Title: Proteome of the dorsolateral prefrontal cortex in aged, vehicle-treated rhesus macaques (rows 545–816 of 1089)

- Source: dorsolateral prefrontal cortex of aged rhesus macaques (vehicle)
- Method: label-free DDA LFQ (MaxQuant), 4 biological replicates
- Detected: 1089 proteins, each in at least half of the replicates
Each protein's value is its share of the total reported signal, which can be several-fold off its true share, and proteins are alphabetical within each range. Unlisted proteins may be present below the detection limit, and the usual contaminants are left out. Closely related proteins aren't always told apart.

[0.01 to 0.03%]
{"Symbol": "AAK1", "Accession": "A0A1D5Q520", "Protein": "non-specific serine/threonine protein kinase"}
{"Symbol": "AARS1", "Accession": "F7F9L6", "Protein": "Alanine--tRNA ligase"}
{"Symbol": "ABR", "Accession": "F7DJN8", "Protein": "Active breakpoint cluster region-related protein"}
{"Symbol": "ACADVL", "Accession": "F7D0Y3", "Protein": "Very long-chain specific acyl-CoA dehydrogenase, mitochondrial"}
{"Symbol": "ACAT2", "Accession": "F6TAZ6", "Protein": "Acetyl-CoA acetyltransferase 2"}
{"Symbol": "ACSL6", "Accession": "A0A1D5R2L9", "Protein": ""}
{"Symbol": "ACTN4", "Accession": "A0A1D5QZ63", "Protein": "Actinin alpha 4"}
{"Symbol": "ACTR2", "Accession": "I2CYF0", "Protein": "Actin-related protein 2"}
{"Symbol": "ACYP2", "Accession": "A0A1D5RJS7", "Protein": "Acylphosphatase"}
{"Symbol": "ADAM22", "Accession": "F7GSM9", "Protein": "ADAM metallopeptidase domain 22"}
{"Symbol": "ADAM23", "Accession": "A0A5F8A5K5", "Protein": "ADAM metallopeptidase domain 23"}
{"Symbol": "ADD3", "Accession": "A0A5K1UIG8", "Protein": "Adducin 3"}
{"Symbol": "ADH5", "Accession": "A0A1D5Q1R6", "Protein": "S-(hydroxymethyl)glutathione dehydrogenase"}
{"Symbol": "ADIRF", "Accession": "A0A1D5R302", "Protein": ""}
{"Symbol": "AGK", "Accession": "F7HIA2", "Protein": "Acylglycerol kinase, mitochondrial"}
{"Symbol": "AHCY", "Accession": "H9ES33", "Protein": "Adenosylhomocysteinase"}
{"Symbol": "AHSA1", "Accession": "A0A1D5QXA8", "Protein": "Activator of 90 kDa heat shock protein ATPase homolog 1"}
{"Symbol": "AK4", "Accession": "A0A5F8AKA9", "Protein": "GTP:AMP phosphotransferase AK3, mitochondrial"}
{"Symbol": "AK5", "Accession": "F6V935", "Protein": "Adenylate kinase isoenzyme 5"}
{"Symbol": "AKAP12", "Accession": "F7FKM0", "Protein": "A-kinase anchoring protein 12"}
{"Symbol": "ALDH6A1", "Accession": "F7E2B9", "Protein": "Methylmalonate-semialdehyde/malonate-semialdehyde dehydrogenase [acylating], mitochondrial"}
{"Symbol": "ALDH7A1", "Accession": "H9FV16", "Protein": "Alpha-aminoadipic semialdehyde dehydrogenase"}
{"Symbol": "ALDH9A1", "Accession": "G7MF77", "Protein": "4-trimethylaminobutyraldehyde dehydrogenase"}
{"Symbol": "ANLN", "Accession": "F6XGI6", "Protein": "Anillin"}
{"Symbol": "ANP32A", "Accession": "A0A5F8AEQ7", "Protein": "Acidic leucine-rich nuclear phosphoprotein 32 family member"}
{"Symbol": "ANXA2", "Accession": "F7H0C7", "Protein": "Annexin"}
{"Symbol": "ANXA7", "Accession": "H9FTQ2", "Protein": "Annexin"}
{"Symbol": "AP1B1", "Accession": "F7FHI8", "Protein": "AP complex subunit beta"}
{"Symbol": "AP3D1", "Accession": "F6RCI7", "Protein": "AP-3 complex subunit delta"}
{"Symbol": "APMAP", "Accession": "A0A5F7ZYM2", "Protein": "Adipocyte plasma membrane-associated protein"}
{"Symbol": "AQP4", "Accession": "A0A1D5QQZ9", "Protein": "Aquaporin-4"}
{"Symbol": "ARHGAP1", "Accession": "F7CI83", "Protein": "Rho GTPase activating protein 1"}
{"Symbol": "ARL3", "Accession": "A0A5F7ZHY0", "Protein": "ADP-ribosylation factor-like protein 3"}
{"Symbol": "ARL6IP5", "Accession": "F7FCU0", "Protein": "PRA1 family protein"}
{"Symbol": "ARPC1A", "Accession": "A0A5F8A8V1", "Protein": ""}
{"Symbol": "ASAH1", "Accession": "F6S5E6", "Protein": "Acid ceramidase"}
{"Symbol": "ASPA", "Accession": "A0A5F8AA29", "Protein": "Aspartoacylase"}
{"Symbol": "ATL1", "Accession": "A0A5K1TYG0", "Protein": "Atlastin-1"}
{"Symbol": "ATP2B3", "Accession": "F7ADY0", "Protein": "Calcium-transporting ATPase"}
{"Symbol": "AUH", "Accession": "F7APJ9", "Protein": "AU RNA binding methylglutaconyl-CoA hydratase"}
{"Symbol": "BCAP31", "Accession": "F7ESN9", "Protein": "B-cell receptor-associated protein"}
{"Symbol": "BCAS1", "Accession": "A0A5F8A9E1", "Protein": "Brain enriched myelin associated protein 1"}
{"Symbol": "BDH2", "Accession": "G7MTJ5", "Protein": "Dehydrogenase/reductase SDR family member 6"}
{"Symbol": "BLVRA", "Accession": "F7H4J1", "Protein": "Biliverdin reductase A"}
{"Symbol": "BSG", "Accession": "A0A5F8AUS2", "Protein": "Basigin"}
{"Symbol": "CADM1", "Accession": "A0A1D5RGN2", "Protein": "Cell adhesion molecule 1"}
{"Symbol": "CADPS", "Accession": "A0A1D5R5E1", "Protein": "Calcium dependent secretion activator"}
{"Symbol": "CAMKK1", "Accession": "F6US14", "Protein": "calcium/calmodulin-dependent protein kinase"}
{"Symbol": "CAPN1", "Accession": "H9G0C4", "Protein": "Calpain-1 catalytic subunit"}
{"Symbol": "CAPNS1", "Accession": "F6X9V6", "Protein": "Calpain small subunit 1"}
{"Symbol": "CAPZA1", "Accession": "A0A1D5QXE4", "Protein": "F-actin-capping protein subunit alpha"}
{"Symbol": "CDC37", "Accession": "A0A5F7ZMB1", "Protein": "Hsp90 co-chaperone Cdc37"}
{"Symbol": "CDH13", "Accession": "A0A1D5QWS5", "Protein": "Cadherin-13"}
{"Symbol": "CDK5", "Accession": "F6VZU3", "Protein": "Cyclin-dependent kinase 5"}
{"Symbol": "CHMP4B", "Accession": "H9FPW6", "Protein": "Charged multivesicular body protein 4B"}
{"Symbol": "CLIC4", "Accession": "F6PP70", "Protein": "Chloride intracellular channel protein"}
{"Symbol": "CLU", "Accession": "A0A5F7ZJ02", "Protein": "Clusterin"}
{"Symbol": "CMPK1", "Accession": "F7H6T9", "Protein": "UMP-CMP kinase"}
{"Symbol": "CNTN2", "Accession": "A0A5K1UJU3", "Protein": "Contactin-2"}
{"Symbol": "COMT", "Accession": "A0A5F7ZLM3", "Protein": "catechol O-methyltransferase"}
{"Symbol": "CORO1B", "Accession": "F7CKJ2", "Protein": "Coronin"}
{"Symbol": "CPE", "Accession": "F7FE30", "Protein": "Carboxypeptidase E"}
{"Symbol": "CPNE6", "Accession": "A0A1D5QDU4", "Protein": "Copine-6"}
{"Symbol": "CRAT", "Accession": "F7HQL4", "Protein": "Carnitine O-acetyltransferase"}
{"Symbol": "CTBP1", "Accession": "H9Z5J7", "Protein": "C-terminal-binding protein 1"}
{"Symbol": "CTNNA2", "Accession": "F6YFG3", "Protein": "Catenin alpha-2"}
{"Symbol": "CTSB", "Accession": "A0A5F7ZQG5", "Protein": "Cathepsin B"}
{"Symbol": "CTTN", "Accession": "A0A1D5RDP4", "Protein": "Src substrate cortactin"}
{"Symbol": "CYB5R3", "Accession": "A0A1D5RI53", "Protein": "NADH-cytochrome b5 reductase"}
{"Symbol": "DBNL", "Accession": "A0A1D5QI72", "Protein": "Drebrin-like protein"}
{"Symbol": "DCLK1", "Accession": "A0A5F8AAP3", "Protein": "Serine/threonine-protein kinase DCLK1"}
{"Symbol": "DDX39B", "Accession": "Q5TM17", "Protein": "Spliceosome RNA helicase DDX39B"}
{"Symbol": "DECR1", "Accession": "A0A5F8A8A6", "Protein": "2,4-dienoyl-CoA reductase [(3E)-enoyl-CoA-producing], mitochondrial"}
{"Symbol": "DMTN", "Accession": "A0A5K1TW41", "Protein": "Dematin"}
{"Symbol": "DNAJC6", "Accession": "A0A5F7ZAU4", "Protein": "Auxilin"}
{"Symbol": "DPP6", "Accession": "F7HGN6", "Protein": "A-type potassium channel modulatory protein DPP6"}
{"Symbol": "DYNC1I1", "Accession": "F6WW23", "Protein": "Cytoplasmic dynein 1 intermediate chain 1"}
{"Symbol": "DYNLRB1", "Accession": "F7B1L6", "Protein": "Dynein light chain roadblock"}
{"Symbol": "EEF1D", "Accession": "A0A5F7ZB79", "Protein": ""}
{"Symbol": "EEF2", "Accession": "A0A1D5QQX5", "Protein": "Elongation factor 2"}
{"Symbol": "EHD1", "Accession": "A0A1D5Q525", "Protein": "EH domain-containing protein 1"}
{"Symbol": "EIF4B", "Accession": "H9FQY2", "Protein": "Eukaryotic translation initiation factor 4B"}
{"Symbol": "EIF4H", "Accession": "F7HNN2", "Protein": "Eukaryotic translation initiation factor 4H"}
{"Symbol": "ENDOD1", "Accession": "F7AJA1", "Protein": "Endonuclease domain containing 1"}
{"Symbol": "ENOPH1", "Accession": "A0A1D5RKR7", "Protein": "Enolase-phosphatase E1"}
{"Symbol": "ERP29", "Accession": "F6QVU7", "Protein": "Endoplasmic reticulum resident protein 29"}
{"Symbol": "ETFB", "Accession": "F6XJ63", "Protein": "Electron transfer flavoprotein subunit beta"}
{"Symbol": "EZR", "Accession": "F6QSQ3", "Protein": "Ezrin"}
{"Symbol": "FAHD2A", "Accession": "H9FV51", "Protein": "Fumarylacetoacetate hydrolase domain containing 2A"}
{"Symbol": "FASN", "Accession": "F6PYE7", "Protein": "Fatty acid synthase"}
{"Symbol": "FBXO2", "Accession": "A0A5F8ACB4", "Protein": "F-box protein 2"}
{"Symbol": "FDPS", "Accession": "H9YVT1", "Protein": "Farnesyl pyrophosphate synthase"}
{"Symbol": "FIS1", "Accession": "A0A5F8A238", "Protein": "Mitochondrial fission 1 protein"}
{"Symbol": "FKBP2", "Accession": "A0A1D5QSN2", "Protein": "peptidylprolyl isomerase"}
{"Symbol": "FKBP4", "Accession": "A0A5K1TZ51", "Protein": "peptidylprolyl isomerase"}
{"Symbol": "FN3K", "Accession": "F6TWG7", "Protein": "protein-ribulosamine 3-kinase"}
{"Symbol": "FTL", "Accession": "A0A1D5QQF1", "Protein": "Ferritin"}
{"Symbol": "GAD2", "Accession": "F6VEZ9", "Protein": "Glutamate decarboxylase 2"}
{"Symbol": "GCLC", "Accession": "A0A1D5QEN7", "Protein": "Glutamate--cysteine ligase"}
{"Symbol": "GDAP1L1", "Accession": "F7GYA2", "Protein": "Ganglioside induced differentiation associated protein 1 like 1"}
{"Symbol": "GJA1", "Accession": "F7C314", "Protein": "Gap junction protein"}
{"Symbol": "GLIPR2", "Accession": "F6WG42", "Protein": "Golgi-associated plant pathogenesis-related protein 1"}
{"Symbol": "GLO1", "Accession": "A0A5F7ZC22", "Protein": "Lactoylglutathione lyase"}
{"Symbol": "GLOD4", "Accession": "F6VS00", "Protein": "Glyoxalase domain-containing protein 4"}
{"Symbol": "GNAS", "Accession": "F6PUU7", "Protein": ""}
{"Symbol": "GNAZ", "Accession": "F7GJC8", "Protein": "Guanine nucleotide-binding protein G(z) subunit alpha"}
{"Symbol": "GNG3", "Accession": "A0A1D5QT13", "Protein": "Guanine nucleotide-binding protein subunit gamma"}
{"Symbol": "GPD1", "Accession": "G7N6Y5", "Protein": ""}
{"Symbol": "GPD2", "Accession": "A0A1D5RJ98", "Protein": "Glycerol-3-phosphate dehydrogenase"}
{"Symbol": "GPX4", "Accession": "A0A1D5Q3A0", "Protein": "Glutathione peroxidase"}
{"Symbol": "GRHPR", "Accession": "H9G201", "Protein": "Glyoxylate reductase/hydroxypyruvate reductase"}
{"Symbol": "GSR", "Accession": "A0A1D5QYN2", "Protein": "Glutathione reductase"}
{"Symbol": "GSTK1", "Accession": "H9H3J9", "Protein": "Glutathione S-transferase kappa 1"}
{"Symbol": "GSTO1", "Accession": "F6SPY0", "Protein": "Glutathione S-transferase omega"}
{"Symbol": "H1-6", "Accession": "P40286", "Protein": "Histone H1t"}
{"Symbol": "H2AX", "Accession": "A0A1D5Q5B3", "Protein": "Histone H2A"}
{"Symbol": "HACD3", "Accession": "G7MXU9", "Protein": "Very-long-chain (3R)-3-hydroxyacyl-CoA dehydratase"}
{"Symbol": "HADH", "Accession": "F7DIY3", "Protein": "Hydroxyacyl-coenzyme A dehydrogenase, mitochondrial"}
{"Symbol": "HADHA", "Accession": "F7FRK6", "Protein": "enoyl-CoA hydratase"}
{"Symbol": "HDGF", "Accession": "H9YWW7", "Protein": "Heparin binding growth factor"}
{"Symbol": "HEBP1", "Accession": "F6UQB6", "Protein": "Heme-binding protein 1"}
{"Symbol": "HMOX2", "Accession": "I0FKU7", "Protein": "Heme oxygenase"}
{"Symbol": "HNRNPC", "Accession": "I0FI33", "Protein": "Heterogeneous nuclear ribonucleoproteins C1/C2 isoform a"}
{"Symbol": "HNRNPH1", "Accession": "A0A1D5R370", "Protein": "Heteroous nuclear ribonucleoprotein H1"}
{"Symbol": "HNRNPL", "Accession": "A0A5F8A4A2", "Protein": "Heteroous nuclear ribonucleoprotein L"}
{"Symbol": "HNRNPR", "Accession": "F7GDH1", "Protein": "Heterogeneous nuclear ribonucleoprotein R isoform 2"}
{"Symbol": "HSPA4", "Accession": "A0A1D5QUV8", "Protein": "Heat shock 70 kDa protein 4"}
{"Symbol": "IAH1", "Accession": "F7EV90", "Protein": "Isoamyl acetate-hydrolyzing esterase 1 homolog"}
{"Symbol": "ICAM5", "Accession": "F6TPB6", "Protein": "Intercellular adhesion molecule 5"}
{"Symbol": "INA", "Accession": "F7DY27", "Protein": "Vimentin"}
{"Symbol": "KGD4", "Accession": "A0A5F8A399", "Protein": "Alpha-ketoglutarate dehydrogenase subunit 4"}
{"Symbol": "KIF21A", "Accession": "A0A1D5QRV6", "Protein": "Kinesin-like protein KIF21A"}
{"Symbol": "KIF5C", "Accession": "F7H648", "Protein": "Kinesin-like protein"}
{"Symbol": "KLC1", "Accession": "F6PNC1", "Protein": "Kinesin light chain"}
{"Symbol": "KPNB1", "Accession": "F7AQQ3", "Protein": "Importin subunit beta-1"}
{"Symbol": "KRAS", "Accession": "F6VGN0", "Protein": "KRAS proto-onco, GTPase"}
{"Symbol": "LAP3", "Accession": "F6TQJ2", "Protein": "Cytosol aminopeptidase"}
{"Symbol": "LOC114669847", "Accession": "F7HG22", "Protein": "NADH dehydrogenase [ubiquinone] iron-sulfur protein 5"}
{"Symbol": "LOC114675455", "Accession": "A0A5F7ZCD4", "Protein": "Sidoreflexin"}
{"Symbol": "LOC696692", "Accession": "F7E6X9", "Protein": "Transcription elongation factor A protein-like 3"}
{"Symbol": "LOC698256", "Accession": "A0A1D5QQM7", "Protein": "Prothymosin alpha"}
{"Symbol": "LOC716527", "Accession": "A0A5F7Z7W8", "Protein": "Flotillin"}
{"Symbol": "LOC720791", "Accession": "F7CA88", "Protein": "Ribonuclease inhibitor"}
{"Symbol": "LOC721639", "Accession": "A0A1D5QPZ3", "Protein": "NADH dehydrogenase [ubiquinone] iron-sulfur protein 2, mitochondrial"}
{"Symbol": "MAP4", "Accession": "F7BEU8", "Protein": "Microtubule-associated protein"}
{"Symbol": "MAPRE1", "Accession": "G7N533", "Protein": "Microtubule-associated protein RP/EB family member 1"}
{"Symbol": "MARCKSL1", "Accession": "F6RIS3", "Protein": "MARCKS-related protein"}
{"Symbol": "MAT2A", "Accession": "F7GN04", "Protein": "S-adenosylmethionine synthase"}
{"Symbol": "MPP2", "Accession": "A0A1D5QCZ3", "Protein": "MAGUK p55 scaffold protein 2"}
{"Symbol": "MTARC2", "Accession": "A0A5F7ZHQ2", "Protein": "Mitochondrial amidoxime reducing component 2"}
{"Symbol": "MTCH1", "Accession": "F6RSL8", "Protein": "Mitochondrial carrier homolog 1"}
{"Symbol": "MTCH2", "Accession": "H9ETT3", "Protein": "Mitochondrial carrier homolog 2"}
{"Symbol": "MYH9", "Accession": "A0A1D5R5P8", "Protein": "Myosin-9"}
{"Symbol": "MYL6", "Accession": "A0A1D5R0N5", "Protein": "Myosin light polypeptide 6"}
{"Symbol": "NCAM2", "Accession": "A0A5F7ZYZ2", "Protein": "Neural cell adhesion molecule 2"}
{"Symbol": "NCKAP1", "Accession": "H9FP06", "Protein": "Nck-associated protein 1"}
{"Symbol": "NDRG3", "Accession": "F6SHZ2", "Protein": "NDRG family member 3"}
{"Symbol": "NDUFB3", "Accession": "A0A5F7ZD96", "Protein": "NADH dehydrogenase [ubiquinone] 1 beta subcomplex subunit 3"}
{"Symbol": "NDUFB9", "Accession": "G7N032", "Protein": "NADH dehydrogenase [ubiquinone] 1 beta subcomplex subunit 9"}
{"Symbol": "NECAP1", "Accession": "F7DZS2", "Protein": "Adaptin ear-binding coat-associated protein 1"}
{"Symbol": "NEFL", "Accession": "F7ED68", "Protein": "Neurofilament light polypeptide"}
{"Symbol": "NHERF1", "Accession": "F6TPX1", "Protein": "Na(+)/H(+) exchange regulatory cofactor NHE-RF1"}
{"Symbol": "NQO1", "Accession": "A0A1D5QSF4", "Protein": "NAD(P)H dehydrogenase [quinone] 1"}
{"Symbol": "NSFL1C", "Accession": "F6XMH7", "Protein": "NSFL1 cofactor p47"}
{"Symbol": "NTM", "Accession": "H9FV42", "Protein": "Neurotrimin"}
{"Symbol": "NUDC", "Accession": "H9Z4J0", "Protein": "Nuclear migration protein nudC"}
{"Symbol": "NUTF2", "Accession": "H9EQR2", "Protein": "Nuclear transport factor 2"}
{"Symbol": "OGDHL", "Accession": "F6X1P3", "Protein": "2-oxoglutarate dehydrogenase-like, mitochondrial"}
{"Symbol": "OLA1", "Accession": "F7ERL2", "Protein": "Obg-like ATPase 1"}
{"Symbol": "OMG", "Accession": "F7GZA4", "Protein": "Oligodendrocyte-myelin glycoprotein"}
{"Symbol": "OPA1", "Accession": "F6Y1N8", "Protein": "Dynamin-like GTPase OPA1, mitochondrial"}
{"Symbol": "P4HB", "Accession": "A0A1D5RKD4", "Protein": "Protein disulfide-isomerase"}
{"Symbol": "PABPC1", "Accession": "F7BM39", "Protein": "Polyadenylate-binding protein"}
{"Symbol": "PAFAH1B1", "Accession": "F7DQK2", "Protein": "Platelet-activating factor acetylhydrolase IB subunit alpha"}
{"Symbol": "PAFAH1B3", "Accession": "F7GVZ1", "Protein": "Platelet-activating factor acetylhydrolase IB subunit alpha1"}
{"Symbol": "PAK2", "Accession": "F7GWI2", "Protein": "non-specific serine/threonine protein kinase"}
{"Symbol": "PC", "Accession": "A0A1D5RB03", "Protein": "Pyruvate carboxylase"}
{"Symbol": "PCBP2", "Accession": "A0A1D5QPA2", "Protein": "Poly(rC) binding protein 2"}
{"Symbol": "PCYOX1", "Accession": "F7HQU2", "Protein": "Prenylcysteine oxidase 1"}
{"Symbol": "PDCD6IP", "Accession": "H9Z3W8", "Protein": "Programmed cell death 6-interacting protein"}
{"Symbol": "PDHX", "Accession": "G7NDL2", "Protein": "Dihydrolipoamide acetyltransferase component of pyruvate dehydrogenase complex"}
{"Symbol": "PDIA6", "Accession": "F6T4D4", "Protein": "Protein disulfide-isomerase A6"}
{"Symbol": "PFKL", "Accession": "A0A5F8AMU1", "Protein": "ATP-dependent 6-phosphofructokinase"}
{"Symbol": "PGD", "Accession": "F7GIV7", "Protein": "6-phosphogluconate dehydrogenase, decarboxylating"}
{"Symbol": "PGLS", "Accession": "H9FSJ0", "Protein": "6-phosphogluconolactonase"}
{"Symbol": "PGM1", "Accession": "A0A5F7ZI92", "Protein": "EF-hand calcium-binding domain-containing protein 7"}
{"Symbol": "PHPT1", "Accession": "H9ER03", "Protein": "14 kDa phosphohistidine phosphatase"}
{"Symbol": "PHYHIP", "Accession": "F7HAA3", "Protein": "Phytanoyl-CoA hydroxylase-interacting protein"}
{"Symbol": "PICALM", "Accession": "F7B1Y0", "Protein": "Phosphatidylinositol-binding clathrin assembly protein"}
{"Symbol": "PIP4K2A", "Accession": "F6TM02", "Protein": "Phosphatidylinositol 5-phosphate 4-kinase type-2 alpha"}
{"Symbol": "PITHD1", "Accession": "F7CKL5", "Protein": "PITH domain-containing protein 1"}
{"Symbol": "PITPNA", "Accession": "A0A1D5RK10", "Protein": "Phosphatidylinositol transfer protein alpha isoform"}
{"Symbol": "PLEC", "Accession": "F7ABN9", "Protein": "Plectin"}
{"Symbol": "PLIN3", "Accession": "A0A5F7ZAS1", "Protein": "Perilipin"}
{"Symbol": "PLS3", "Accession": "F7GYM9", "Protein": "Plastin-3"}
{"Symbol": "PMP2", "Accession": "A0A1D5RDW1", "Protein": "Myelin P2 protein"}
{"Symbol": "PNP", "Accession": "H9EX88", "Protein": "Purine nucleoside phosphorylase"}
{"Symbol": "PNPO", "Accession": "F7EHD9", "Protein": "Pyridoxine-5'-phosphate oxidase"}
{"Symbol": "PPA2", "Accession": "F6PMS8", "Protein": "inorganic diphosphatase"}
{"Symbol": "PPIB", "Accession": "F7HFK5", "Protein": "Peptidyl-prolyl cis-trans isomerase"}
{"Symbol": "PPM1H", "Accession": "A0A1D5QY72", "Protein": "Protein phosphatase, Mg2+/Mn2+ dependent 1H"}
{"Symbol": "PPME1", "Accession": "A0A5F8ABK7", "Protein": "Protein phosphatase methylesterase 1"}
{"Symbol": "PPP1CB", "Accession": "F7D1M0", "Protein": "Serine/threonine-protein phosphatase"}
{"Symbol": "PPP1R14A", "Accession": "F6XFX8", "Protein": "Protein phosphatase 1 regulatory subunit 14"}
{"Symbol": "PPP1R1B", "Accession": "A0A5F8AVN2", "Protein": "Protein phosphatase 1 regulatory subunit 1B"}
{"Symbol": "PPP2R2A", "Accession": "A0A1D5Q7K8", "Protein": "Serine/threonine-protein phosphatase 2A 55 kDa regulatory subunit B"}
{"Symbol": "PPP5C", "Accession": "F6Z8L2", "Protein": "Serine/threonine-protein phosphatase"}
{"Symbol": "PPT1", "Accession": "A0A1D5QL55", "Protein": "Palmitoyl-protein thioesterase 1"}
{"Symbol": "PREPL", "Accession": "F6ZSA4", "Protein": "Prolyl endopeptidase"}
{"Symbol": "PRKAR2A", "Accession": "F7HAK5", "Protein": "cAMP-dependent protein kinase type II-alpha regulatory subunit"}
{"Symbol": "PRKCA", "Accession": "A0A5F8A004", "Protein": "Protein kinase C"}
{"Symbol": "PRKCG", "Accession": "F7H3B5", "Protein": "Protein kinase C"}
{"Symbol": "PRKCSH", "Accession": "F7C6C6", "Protein": "Glucosidase 2 subunit beta"}
{"Symbol": "PRPS1", "Accession": "F6RUH7", "Protein": "Ribose-phosphate pyrophosphokinase 1"}
{"Symbol": "PSIP1", "Accession": "F6W6Z6", "Protein": "PC4 and SFRS1-interacting protein"}
{"Symbol": "PSMA1", "Accession": "A0A5F8A2M6", "Protein": "Proteasome subunit alpha type-1"}
{"Symbol": "PSMA2", "Accession": "A0A1D5QZ56", "Protein": "Proteasome subunit alpha type"}
{"Symbol": "PSMA5", "Accession": "I0FTI7", "Protein": "Proteasome subunit alpha type"}
{"Symbol": "PSMA7", "Accession": "H9FXA8", "Protein": "Proteasome subunit alpha type"}
{"Symbol": "PSMB2", "Accession": "F6XJL9", "Protein": "Proteasome subunit beta"}
{"Symbol": "PSMB6", "Accession": "F7HR46", "Protein": "Proteasome subunit beta"}
{"Symbol": "PTGES2", "Accession": "F7HPE9", "Protein": "Prostaglandin E synthase 2"}
{"Symbol": "PTPA", "Accession": "A0A1D5Q161", "Protein": "Serine/threonine-protein phosphatase 2A activator"}
{"Symbol": "PTPN11", "Accession": "H9FXT1", "Protein": "Tyrosine-protein phosphatase non-receptor type"}
{"Symbol": "RAB1B", "Accession": "A0A5F7ZJI0", "Protein": "small monomeric GTPase"}
{"Symbol": "RAB21", "Accession": "A0A5F8ABN3", "Protein": "Ras-related protein Rab-21"}
{"Symbol": "RAB35", "Accession": "A0A5F7Z8L0", "Protein": "Ras-related protein Rab-35"}
{"Symbol": "RAB5A", "Accession": "A0A5F7ZCT3", "Protein": "small monomeric GTPase"}
{"Symbol": "RAB6A", "Accession": "F7A091", "Protein": "Ras-related protein Rab-6B"}
{"Symbol": "RAD23B", "Accession": "H9YX93", "Protein": "UV excision repair protein RAD23"}
{"Symbol": "RANBP1", "Accession": "A0A1D5RHC9", "Protein": "Ran-specific GTPase-activating protein"}
{"Symbol": "RAP1GDS1", "Accession": "F6XCQ0", "Protein": "Rap1 GTPase-GDP dissociation stimulator 1"}
{"Symbol": "RGS7", "Accession": "F7G4Y1", "Protein": "Regulator of G protein signaling 7"}
{"Symbol": "RHOG", "Accession": "F6ZFI9", "Protein": "Rho-related GTP-binding protein RhoG"}
{"Symbol": "RTCB", "Accession": "F7HFI7", "Protein": "RNA-splicing ligase RtcB homolog"}
{"Symbol": "RTN3", "Accession": "F6TAU8", "Protein": "Reticulon"}
{"Symbol": "SAR1A", "Accession": "H9EQ88", "Protein": "small monomeric GTPase"}
{"Symbol": "SCCPDH", "Accession": "A0A5F8AEM5", "Protein": "Saccharopine dehydrogenase-like oxidoreductase"}
{"Symbol": "SDHB", "Accession": "F7GTK4", "Protein": "Succinate dehydrogenase [ubiquinone] iron-sulfur subunit, mitochondrial"}
{"Symbol": "SELENBP1", "Accession": "I2CVY8", "Protein": "Methanethiol oxidase"}
{"Symbol": "SEPTIN4", "Accession": "A0A1D5QSI0", "Protein": "Septin-7"}
{"Symbol": "SEPTIN9", "Accession": "A0A1D5RAF7", "Protein": "Septin 9"}
{"Symbol": "SERPINA1", "Accession": "F6U0C8", "Protein": "Alpha-1-antitrypsin"}
{"Symbol": "SFXN1", "Accession": "A0A5F7ZTM7", "Protein": "Sidoreflexin"}
{"Symbol": "SGTB", "Accession": "F6WDT2", "Protein": "Small glutamine-rich tetratricopeptide repeat-containing protein beta"}
{"Symbol": "SH3GL3", "Accession": "A0A5F7ZHJ2", "Protein": "SH3 domain containing GRB2 like 3, endophilin A3"}
{"Symbol": "SLC25A11", "Accession": "F7H2B1", "Protein": "Mitochondrial 2-oxoglutarate/malate carrier protein"}
{"Symbol": "SLC44A1", "Accession": "A0A1D5Q3K6", "Protein": "Choline transporter-like protein"}
{"Symbol": "SLC4A10", "Accession": "A0A1D5QR74", "Protein": "Anion exchange protein"}
{"Symbol": "SLC8A2", "Accession": "F7GBU5", "Protein": "Solute carrier family 8 member A2"}
{"Symbol": "SUB1", "Accession": "F7AF44", "Protein": "Activated RNA polymerase II transcriptional coactivator p15"}
{"Symbol": "TBCB", "Accession": "H9EMA0", "Protein": "Tubulin-folding cofactor B"}
{"Symbol": "TCP1", "Accession": "F6T521", "Protein": "T-complex protein 1 subunit alpha"}
{"Symbol": "TLN2", "Accession": "A0A1D5RB16", "Protein": "Talin 2"}
{"Symbol": "TOLLIP", "Accession": "F7DRR2", "Protein": "Toll-interacting protein"}
{"Symbol": "TOM1L2", "Accession": "I0FPF0", "Protein": "TOM1-like protein 2 isoform 3"}
{"Symbol": "TOMM22", "Accession": "F6YG80", "Protein": "Mitochondrial import receptor subunit TOM22 homolog"}
{"Symbol": "TPD52", "Accession": "A0A5F7ZU92", "Protein": "Tumor protein D52"}
{"Symbol": "TPM4", "Accession": "A0A5F8AC84", "Protein": "Tropomyosin 4"}
{"Symbol": "TST", "Accession": "F7ENR1", "Protein": "Sulfurtransferase"}
{"Symbol": "TXNL1", "Accession": "A0A1D5R8L9", "Protein": "Thioredoxin-like protein 1"}
{"Symbol": "UBE2D3", "Accession": "F6URY2", "Protein": "E2 ubiquitin-conjugating enzyme"}
{"Symbol": "UBE2M", "Accession": "F6Z6D4", "Protein": "NEDD8-conjugating enzyme UBC12"}
{"Symbol": "UBQLN1", "Accession": "G7NGE8", "Protein": "Ubiquilin 1"}
{"Symbol": "VAT1L", "Accession": "H9EUN0", "Protein": "Synaptic vesicle membrane protein VAT-1 homolog-like"}
{"Symbol": "VIM", "Accession": "G7N1N6", "Protein": "Vimentin"}
{"Symbol": "VPS29", "Accession": "A0A5F7ZZ73", "Protein": "Vacuolar protein sorting-associated protein 29"}
{"Symbol": "VPS35", "Accession": "A0A5F8ADY1", "Protein": "Vacuolar protein sorting-associated protein 35"}
{"Symbol": "WASF1", "Accession": "G7MQW9", "Protein": "Wiskott-Aldrich syndrome protein family member"}
{"Symbol": "XPNPEP1", "Accession": "F6UTZ3", "Protein": "Xaa-Pro aminopeptidase 1"}
{"Symbol": "XRCC5", "Accession": "I0FUX2", "Protein": "X-ray repair cross-complementing protein 5"}
{"Symbol": "XRCC6", "Accession": "H9ET71", "Protein": "X-ray repair cross-complementing protein 6"}